# PA4317 (Transmembrane protein) in Pseudomonas aeruginosa

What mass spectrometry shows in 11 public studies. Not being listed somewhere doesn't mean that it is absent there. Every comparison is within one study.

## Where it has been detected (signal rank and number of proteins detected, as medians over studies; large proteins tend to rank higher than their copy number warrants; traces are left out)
cultured cells (Pseudomonas aeruginosa with Pseudomonas phage WCHPA-P1)  #220 of 3400 (1 study)
intracellular in epithelial cells (Pseudomonas aeruginosa with Homo sapiens)  #820 of 4200 (1 study)
cultured cells  #890 of 3300 (7 studies, 480 to 2000)
cultured cells (Pseudomonas aeruginosa with Pseudomonas phage phiKZ)  #1200 of 3000 (2 studies, 390 to 2100)

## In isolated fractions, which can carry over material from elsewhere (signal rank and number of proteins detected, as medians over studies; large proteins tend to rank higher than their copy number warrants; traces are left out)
cultured cells, extracellular vesicles  #180 of 1500 (2 studies, 170 to 180)

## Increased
Pseudomonas aeruginosa clinical isolate LESB58 grown in cation-adjusted Mueller-Hinton broth | carbenicillin (4 h) vs untreated 4 h control | 9.8x (n=4)
Pseudomonas aeruginosa clinical isolate LESlike1 grown in cation-adjusted Mueller-Hinton broth | carbenicillin (4 h) vs untreated 4 h control | 5x (n=4)